## RAP2B (Ras-related protein Rap-2) in Equus caballus

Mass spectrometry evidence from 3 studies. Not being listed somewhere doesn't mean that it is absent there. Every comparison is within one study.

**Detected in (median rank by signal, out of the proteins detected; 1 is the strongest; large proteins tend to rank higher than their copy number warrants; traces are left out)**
myofibroblasts; no. 1400 of 3200 (1 study)
articular cartilage; no. 1700 of 3000 (1 study)
superficial digital flexor tendon; no. 2500 of 4600 (1 study)
deep digital flexor tendon; no. 2500 of 3900 (1 study)
common digital extensor tendon; no. 2500 of 3800 (1 study)